BT_4083 – DUF4361 domain-containing protein, Bacteroides thetaiotaomicron

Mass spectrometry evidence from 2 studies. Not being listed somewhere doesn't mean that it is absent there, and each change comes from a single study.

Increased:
whole cells of Bacteroides thetaiotaomicron VPI-5482 | rokA (glucokinase) deletion vs wild type | quantified only in Δglk (n=5)
whole cells of Bacteroides thetaiotaomicron VPI-5482 | rokA deletion in ppGpp0 background vs ppGpp0 alone | quantified only in Δglk ppGpp0 (n=6)

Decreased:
outer membrane vesicles from cultures of Bacteroides thetaiotaomicron VPI-5482 | glucose-6-phosphate dehydrogenase (BT1221) deletion vs wild type | 1.6-fold (n=5)